Title: LOC100272845 (Fructose-bisphosphate aldolase) in Zea mays

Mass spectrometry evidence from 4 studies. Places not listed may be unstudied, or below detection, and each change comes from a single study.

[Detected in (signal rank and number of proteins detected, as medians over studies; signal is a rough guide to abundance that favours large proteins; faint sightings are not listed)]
- leaf; #770 of 1500 (3 studies, 130 to 780)

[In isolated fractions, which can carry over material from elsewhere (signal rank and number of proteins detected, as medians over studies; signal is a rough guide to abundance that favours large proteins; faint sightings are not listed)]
- leaf, depleted of abundant proteins; #370 of 2100 (1 study)

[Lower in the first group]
- low nitrogen (10% N) vs high nitrogen (100% N), in leaves of popcorn inbred line P2 (high nitrogen use efficiency) at V6 stage: 2.3-fold (n=3)
- drought (10 days) vs well-watered, in inbred B73, in RuBisCO-depleted leaf extracts of maize inbred B73: 6.6-fold (n=3)
- PEG osmotic stress vs control in tolerant line, in leaves of popcorn maize seedlings of the osmotic-tolerant inbred line 1824-2: 35-fold (n=3)
- PEG osmotic stress vs control in sensitive line, in leaves of popcorn maize seedlings of the osmotic-sensitive inbred line 1877-3: 120-fold (n=3)